TG 16:0_20:2_16:1

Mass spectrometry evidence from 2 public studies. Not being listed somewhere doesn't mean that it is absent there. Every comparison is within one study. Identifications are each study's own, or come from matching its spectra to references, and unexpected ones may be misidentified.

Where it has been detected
  blood plasma (Homo sapiens) — 1 study
  lung (Mus musculus) — 1 study
  lung (Mus musculus with Mycobacterium tuberculosis) — 1 study

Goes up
  diabetic kidney disease vs healthy control — blood plasma of adult human donors — 1.7× (n=15)

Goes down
  12 weeks after Mycobacterium tuberculosis infection vs uninfected — lung of adult female BALB/c mice — 2.7× (n=5)